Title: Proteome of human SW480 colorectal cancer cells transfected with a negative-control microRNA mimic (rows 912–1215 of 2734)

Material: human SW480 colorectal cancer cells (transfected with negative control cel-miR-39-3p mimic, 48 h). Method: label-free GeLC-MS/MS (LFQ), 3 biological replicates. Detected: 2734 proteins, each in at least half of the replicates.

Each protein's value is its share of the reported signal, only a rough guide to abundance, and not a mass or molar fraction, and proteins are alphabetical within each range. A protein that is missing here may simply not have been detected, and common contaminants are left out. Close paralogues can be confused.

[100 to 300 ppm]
Gene	Protein name
ABCF1	ATP-binding cassette sub-family F member 1
ACOT9	Acyl-coenzyme A thioesterase 9, mitochondrial
ACP1	Low molecular weight phosphotyrosine protein phosphatase
ACSL1	Long-chain-fatty-acid--CoA ligase 1
ACTL6A/ACTL6B	Actin-like protein 6A
ADAR	Double-stranded RNA-specific adenosine deaminase
AK1/AK5	Adenylate kinase isoenzyme 1
ALDH1B1	Aldehyde dehydrogenase X, mitochondrial
ALDH9A1	4-trimethylaminobutyraldehyde dehydrogenase
ANXA7	Annexin A7
APLP2	Amyloid beta precursor like protein 2
ARF4	ADP-ribosylation factor 4
ARHGAP1	Rho GTPase-activating protein 1
ARPC3	Actin-related protein 2/3 complex subunit 3
ARPC4	Actin-related protein 2/3 complex subunit 4
ATP5PB	ATP synthase peripheral stalk subunit b, mitochondrial
ATXN10	Ataxin-10
BAG2	BAG family molecular chaperone regulator 2
BAZ1B	Tyrosine-protein kinase BAZ1B
BOLA2	BolA-like protein 2
BOP1	Ribosome biogenesis protein BOP1
CCDC86	Coiled-coil domain-containing protein 86
CHMP4B	Charged multivesicular body protein 4b
CIAPIN1	Anamorsin
CLINT1	Clathrin interactor 1
CLPX	ATP-dependent clpX-like chaperone, mitochondrial
CMAS	N-acylneuraminate cytidylyltransferase
CMPK1	UMP-CMP kinase
CNP	2',3'-cyclic-nucleotide 3'-phosphodiesterase
COPE	Coatomer subunit epsilon
COPS4	COP9 signalosome complex subunit 4
COPS6	COP9 signalosome complex subunit 6
CORO1B	Coronin-1B
CPSF6	Cleavage and polyadenylation specificity factor subunit 6
CRYZ	Quinone oxidoreductase
CSTF2	Cleavage stimulation factor subunit 2
DDX19A/DDX19B/DDX25	ATP-dependent RNA helicase DDX19A
DDX39A	ATP-dependent RNA helicase DDX39A
DHX30	ATP-dependent RNA helicase DHX30
DIS3	Exosome complex exonuclease RRP44
DLAT	Dihydrolipoyllysine-residue acetyltransferase component of pyruvate dehydrogenase complex, mitochondrial
DLST	Dihydrolipoyllysine-residue succinyltransferase component of 2-oxoglutarate dehydrogenase complex, mitochondrial
DNAJB11	DnaJ homolog subfamily B member 11
DNAJC8	DnaJ homolog subfamily C member 8
DNPEP	Aspartyl aminopeptidase
DTYMK	Thymidylate kinase
EBNA1BP2	Probable rRNA-processing protein EBP2
EHD1	EH domain-containing protein 1
EHD4	EH domain-containing protein 4
EIF3K	Eukaryotic translation initiation factor 3 subunit K
EIF4E	Eukaryotic translation initiation factor 4E
ELOB	Elongin-B
EML4	Echinoderm microtubule-associated protein-like 4
EPHA2/EPHA6/EPHB2/…	Ephrin type-A receptor 2
EPHX1	Epoxide hydrolase 1
EPS8L2	Epidermal growth factor receptor kinase substrate 8-like protein 2
FAF2	FAS-associated factor 2
FAM120A/FAM120A2P	Constitutive coactivator of PPAR-gamma-like protein 1
FARSA	Phenylalanine--tRNA ligase alpha subunit
FKBP1A	Peptidyl-prolyl cis-trans isomerase FKBP1A
FKBP5	Peptidyl-prolyl cis-trans isomerase FKBP5
FLII	Protein flightless-1 homolog
FTL	Ferritin light chain
GGH	Gamma-glutamyl hydrolase
GNL3	Guanine nucleotide-binding protein-like 3
GORASP2	Golgi reassembly-stacking protein 2
GPD2	Glycerol-3-phosphate dehydrogenase, mitochondrial
GRHPR	Glyoxylate reductase/hydroxypyruvate reductase
GRSF1	G-rich sequence factor 1
GTF2F2	General transcription factor IIF subunit 2
GTPBP1	GTP-binding protein 1
HAT1	Histone acetyltransferase type B catalytic subunit
HCFC1/HCFC2	Host cell factor 1
HMOX2	Heme oxygenase 2
IDH2	Isocitrate dehydrogenase [NADP], mitochondrial
IDH3B	Isocitrate dehydrogenase [NAD] subunit beta, mitochondrial
IGBP1	Immunoglobulin-binding protein 1
IGF2BP2	Insulin-like growth factor 2 mRNA-binding protein 2
IGF2R	Cation-independent mannose-6-phosphate receptor
ITGA6	Integrin alpha-6
KPNA4	Importin subunit alpha-3
LAD1	Ladinin-1
LAMP1	Lysosome-associated membrane glycoprotein 1
LARP1/LARP1B	La-related protein 1
LMAN2	Vesicular integral-membrane protein VIP36
LRRFIP1	Leucine-rich repeat flightless-interacting protein 1
M6PR	Cation-dependent mannose-6-phosphate receptor
MAGOHB	Protein mago nashi homolog 2
MSH6	DNA mismatch repair protein Msh6
MYH10	Myosin-10
NAA50	N-alpha-acetyltransferase 50
NAPA	Alpha-soluble NSF attachment protein
NDUFS1	NADH-ubiquinone oxidoreductase 75 kDa subunit, mitochondrial
NIBAN2	Protein Niban 2
NMT1/NMT2	Glycylpeptide N-tetradecanoyltransferase 1
NOC2L	Nucleolar complex protein 2 homolog
NOP16	Nucleolar protein 16
NSF	Vesicle-fusing ATPase
NUP155	Nuclear pore complex protein Nup155
NUP205	Nuclear pore complex protein Nup205
OPA1	Dynamin-like GTPase OPA1, mitochondrial
PAFAH1B2	Platelet-activating factor acetylhydrolase IB subunit alpha2
PDAP1	28 kDa heat- and acid-stable phosphoprotein
PDXK	Pyridoxal kinase
PES1	Pescadillo homolog
PFDN2	Prefoldin subunit 2
PGM2	Phosphopentomutase
PITPNB	Phosphatidylinositol transfer protein beta isoform
PLIN3	Perilipin-3
PMPCA	Mitochondrial-processing peptidase subunit alpha
PMPCB	Mitochondrial-processing peptidase subunit beta
PNN	Pinin
POLA1	DNA polymerase alpha catalytic subunit
POLR2B	DNA-directed RNA polymerase II subunit RPB2
PRDX5	Peroxiredoxin-5, mitochondrial
PRKRA	Interferon-inducible double-stranded RNA-dependent protein kinase activator A
PRPF4	U4/U6 small nuclear ribonucleoprotein Prp4
PRPF40A	Pre-mRNA-processing factor 40 homolog A
PSIP1	PC4 and SFRS1-interacting protein
PSMB3	Proteasome subunit beta type-3
PSMD14	26S proteasome non-ATPase regulatory subunit 14
RAB14	Ras-related protein Rab-14
RAB2A	Ras-related protein Rab-2A
RALA	Ras-related protein Ral-A
RAP1B/RAP1BL	Ras-related protein Rap-1b
RBM3	RNA-binding protein 3
RBM4	RNA-binding protein 4
REEP5	Receptor expression-enhancing protein 5
REXO2	Oligoribonuclease, mitochondrial
RPA1	Replication protein A 70 kDa DNA-binding subunit
RPL39P5/RPL39	Putative ribosomal protein eL39-like 5
RPL7L1	Ribosomal protein uL30-like
RTRAF	RNA transcription, translation and transport factor protein
S100A11	Protein S100-A11
SART3	Spliceosome associated factor 3, U4/U6 recycling protein
SBDS	Ribosome maturation protein SBDS
SCFD1	Sec1 family domain-containing protein 1
SKP1	S-phase kinase-associated protein 1
SLC25A11	Mitochondrial 2-oxoglutarate/malate carrier protein
SMCHD1	Structural maintenance of chromosomes flexible hinge domain-containing protein 1
SMU1	WD40 repeat-containing protein SMU1
SNRPD1	Small nuclear ribonucleoprotein Sm D1
SNW1	SNW domain-containing protein 1
SPINT2	Kunitz-type protease inhibitor 2
SRP14	Signal recognition particle 14 kDa protein
SRSF10/SRSF12	Serine/arginine-rich splicing factor 10
SRSF9	Serine/arginine-rich splicing factor 9
SSBP1	Single-stranded DNA-binding protein, mitochondrial
STK24	Serine/threonine-protein kinase 24
STMN1	Stathmin
SUB1	Activated RNA polymerase II transcriptional coactivator p15
SUCLA2	Succinate--CoA ligase [ADP-forming] subunit beta, mitochondrial
SUMO1	Small ubiquitin-related modifier 1
TECR	Very-long-chain enoyl-CoA reductase
TFAM	Transcription factor A, mitochondrial
THOP1	Thimet oligopeptidase
TIAL1	Nucleolysin TIAR
TMED9	Transmembrane emp24 domain-containing protein 9
TOMM40	Mitochondrial import receptor subunit TOM40 homolog
TRIP6	Thyroid receptor-interacting protein 6
TSR1	Pre-rRNA-processing protein TSR1 homolog
TTN	Titin
TUBB6	Tubulin beta-6 chain
TWF2/TLR9	Twinfilin-2
TXNL1	Thioredoxin-like protein 1
TXNRD1	Thioredoxin reductase 1, cytoplasmic
U2AF2	Splicing factor U2AF 65 kDa subunit
UBE2I	SUMO-conjugating enzyme UBC9
UBE2K	Ubiquitin-conjugating enzyme E2 K
UCHL3	Ubiquitin carboxyl-terminal hydrolase isozyme L3
UGGT1	UDP-glucose:glycoprotein glucosyltransferase 1
UMPS	Uridine 5'-monophosphate synthase
USP10	Ubiquitin carboxyl-terminal hydrolase 10
VASP	Vasodilator-stimulated phosphoprotein
VDAC3	Non-selective voltage-gated ion channel VDAC3
XPO7	Exportin-7

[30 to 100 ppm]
Gene	Protein
AASDHPPT	L-aminoadipate-semialdehyde dehydrogenase-phosphopantetheinyl transferase
ACAD9	Complex I assembly factor ACAD9, mitochondrial
ACADM	Medium-chain specific acyl-CoA dehydrogenase, mitochondrial
ADGRE5/ADGRE2	Adhesion G protein-coupled receptor E5
ADNP	Activity-dependent neuroprotector homeobox protein
BLVRB	Flavin reductase (NADPH)
CARS1	Cysteine--tRNA ligase, cytoplasmic
CD44	CD44 antigen
CEBPZ	CCAAT/enhancer-binding protein zeta
CHCHD2/CHCHD2P9	Coiled-coil-helix-coiled-coil-helix domain-containing protein 2
CHERP	Calcium homeostasis endoplasmic reticulum protein
CKB	Creatine kinase B-type
CLPB	Mitochondrial disaggregase
CNBP	CCHC-type zinc finger nucleic acid binding protein
CPSF3	Cleavage and polyadenylation specificity factor subunit 3
CPSF7	Cleavage and polyadenylation specificity factor subunit 7
CSNK2B	Casein kinase II subunit beta
CTNNBL1	Beta-catenin-like protein 1
CTSB	Cathepsin B
CYC1	Cytochrome c1, heme protein, mitochondrial
CYFIP1	Cytoplasmic FMR1-interacting protein 1
CYP51A1	Lanosterol 14-alpha demethylase
DBI	Acyl-CoA-binding protein
DDX47	Probable ATP-dependent RNA helicase DDX47
DDX56	Probable ATP-dependent RNA helicase DDX56
DFFA	DNA fragmentation factor subunit alpha
DNAJA2	DnaJ homolog subfamily A member 2
DYNC1LI1	Cytoplasmic dynein 1 light intermediate chain 1
ECH1	Delta(3,5)-Delta(2,4)-dienoyl-CoA isomerase, mitochondrial
ECHS1	Enoyl-CoA hydratase, mitochondrial
EGFR/ERBB2	Epidermal growth factor receptor
EXOSC10	Exosome complex component 10
FAHD2A/FAHD2B	Oxaloacetate tautomerase FAHD2A, mitochondrial
FAM98A	Protein FAM98A
GPS1	COP9 signalosome complex subunit 1
GRWD1	Glutamate-rich WD repeat-containing protein 1
HADH	Hydroxyacyl-coenzyme A dehydrogenase, mitochondrial
HMGCS1/HMGCS2	Hydroxymethylglutaryl-CoA synthase, cytoplasmic
HNRNPH2	Heterogeneous nuclear ribonucleoprotein H2
HP1BP3	Heterochromatin protein 1-binding protein 3
INF2	Inverted formin-2
LBR	Delta(14)-sterol reductase LBR
LMAN1	Protein ERGIC-53
MCCC2	Methylcrotonoyl-CoA carboxylase beta chain, mitochondrial
MLEC	Malectin
MRPL12	Large ribosomal subunit protein bL12m
MT-CO2	Cytochrome c oxidase subunit 2
MYO1B	Unconventional myosin-Ib
NAXE	NAD(P)H-hydrate epimerase
NCAPH	Condensin complex subunit 2
NDUFA8	NADH dehydrogenase [ubiquinone] 1 alpha subcomplex subunit 8
NDUFV1	NADH dehydrogenase [ubiquinone] flavoprotein 1, mitochondrial
NIFK	MKI67 FHA domain-interacting nucleolar phosphoprotein
NUP133	Nuclear pore complex protein Nup133
NUP50	Nuclear pore complex protein Nup50
NUP98	Nuclear pore complex protein Nup98-Nup96
OGDH/OGDHL	2-oxoglutarate dehydrogenase complex component E1
P4HA1	Prolyl 4-hydroxylase subunit alpha-1
PACSIN2	Protein kinase C and casein kinase substrate in neurons protein 2
PBK	Lymphokine-activated killer T-cell-originated protein kinase
PCNP	PEST proteolytic signal-containing nuclear protein
PDCD6	Programmed cell death protein 6
PDLIM1	PDZ and LIM domain protein 1
PDS5A	Sister chromatid cohesion protein PDS5 homolog A
PDXDC1/PDXDC2P	Pyridoxal-dependent decarboxylase domain-containing protein 1
PEPD	Xaa-Pro dipeptidase
PFDN5	Prefoldin subunit 5
PGM1	Phosphoglucomutase-1
POLDIP2	Polymerase delta-interacting protein 2
POTEE/POTEF/POTEKP	POTE ankyrin domain family member E
PPAT	Amidophosphoribosyltransferase
PPIF	Peptidyl-prolyl cis-trans isomerase F, mitochondrial
PPP2R2A/PPP2R2C/PPP2R2B	Serine/threonine-protein phosphatase 2A 55 kDa regulatory subunit B alpha isoform
PPP5C	Serine/threonine-protein phosphatase 5
PRRC2C	Protein PRRC2C
PSMB7	Proteasome subunit beta type-7
PSMD5	26S proteasome non-ATPase regulatory subunit 5
PTPN1	Tyrosine-protein phosphatase non-receptor type 1
PTPN11	Tyrosine-protein phosphatase non-receptor type 11
PUM3	Pumilio homolog 3
PUS7	Pseudouridylate synthase 7 homolog
RBM12	RNA-binding protein 12
RBM28	RNA-binding protein 28
RDH11	Retinol dehydrogenase 11
RNPEP	Aminopeptidase B
RNPS1	RNA-binding protein with serine-rich domain 1
RPL34	Large ribosomal subunit protein eL34
RPL35A	Large ribosomal subunit protein eL33
RPS24	Small ribosomal subunit protein eS24
RRP9	U3 small nucleolar RNA-interacting protein 2
RRS1	Ribosome biogenesis regulatory protein homolog
SDF4	45 kDa calcium-binding protein
SEC22B	Vesicle-trafficking protein SEC22b
SEC23A	Protein transport protein Sec23A
SEC24C	Protein transport protein Sec24C
SEC61A1/SEC61A2	Protein transport protein Sec61 subunit alpha isoform 1
SGTA	Small glutamine-rich tetratricopeptide repeat-containing protein alpha
SLC16A3	Monocarboxylate transporter 4
SMS	Spermine synthase
SNRNP40	U5 small nuclear ribonucleoprotein 40 kDa protein
SPTLC1	Serine palmitoyltransferase 1
SRSF5	Serine/arginine-rich splicing factor 5
STK4	Serine/threonine-protein kinase 4
SUCLG1	Succinate--CoA ligase [ADP/GDP-forming] subunit alpha, mitochondrial
SUPT5H	Transcription elongation factor SPT5
SUPT6H	Transcription elongation factor SPT6
SYAP1	Synapse-associated protein 1
TGFBI	Transforming growth factor-beta-induced protein ig-h3
TMOD3/TMOD1	Tropomodulin-3
TMT1B	Thiol S-methyltransferase TMT1B
TOMM70	Mitochondrial import receptor subunit TOM70
TPD52	Tumor protein D52
TPX2	Targeting protein for Xklp2
TRMT10C	tRNA methyltransferase 10 homolog C
TSFM	Elongation factor Ts, mitochondrial
TXLNA	Alpha-taxilin
UBAP2	Ubiquitin-associated protein 2
UHRF1	E3 ubiquitin-protein ligase UHRF1
UNC45A	Protein unc-45 homolog A
UROD	Uroporphyrinogen decarboxylase
USP9X	Ubiquitin carboxyl-terminal hydrolase 9X
UTP18	U3 small nucleolar RNA-associated protein 18 homolog
VAMP8	Vesicle-associated membrane protein 8
VPS26A	Vacuolar protein sorting-associated protein 26A
VPS29	Vacuolar protein sorting-associated protein 29
VRK1	Serine/threonine-protein kinase VRK1
XPO5	Exportin-5
ZC3HAV1	Zinc finger CCCH-type antiviral protein 1